## SAUSA300_2525, Fructosamine kinase family protein, Staphylococcus aureus

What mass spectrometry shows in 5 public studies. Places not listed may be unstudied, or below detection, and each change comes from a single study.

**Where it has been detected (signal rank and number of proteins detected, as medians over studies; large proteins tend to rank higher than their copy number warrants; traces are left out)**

- cultured cells	rank 830 of 1700 (4 studies, 710 to 930)

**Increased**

- 16 h vs 3 h of growth, in cells of Staphylococcus aureus USA300 LAC grown in TSB: 1.8× (n=4)
- growth in milk vs growth on BHI, in Staphylococcus aureus JE2 (MRSA) cultures grown on agar: 2.1× (n=5)
- growth in milk vs growth on bovine serum, in Staphylococcus aureus JE2 (MRSA) cultures grown on agar: 2× (n=5)

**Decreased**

- 500 µM 2,2-dipyridyl (6 h) vs untreated, in Staphylococcus aureus USA300 LAC wild-type cells grown in TSB: 1.7× (n=3)
- 6 µM L15 (5 h) vs DMSO, in Staphylococcus aureus USA300 Lac (JE2) cells: 1.7× (n=4)